Homo sapiens ZNF653 – Zinc finger protein 653

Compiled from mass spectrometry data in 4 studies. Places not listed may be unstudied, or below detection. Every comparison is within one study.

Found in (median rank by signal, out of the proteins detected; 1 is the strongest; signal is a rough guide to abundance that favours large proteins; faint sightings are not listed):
- SEM cells — #5500 of 8100 (1 study)

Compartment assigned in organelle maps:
- nucleus — NCI-H1568 cells, NCI-H1975 cells, NCI-H2009 cells, NCI-H727 cells

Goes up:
- MG132 vs DMSO in complete medium — human HEK293T cells — 2.5x (n=4)

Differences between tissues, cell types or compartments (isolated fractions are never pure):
- nucleus vs cytosol, resting cells — Homo sapiens CD4+ T cells — 2x higher (n=3)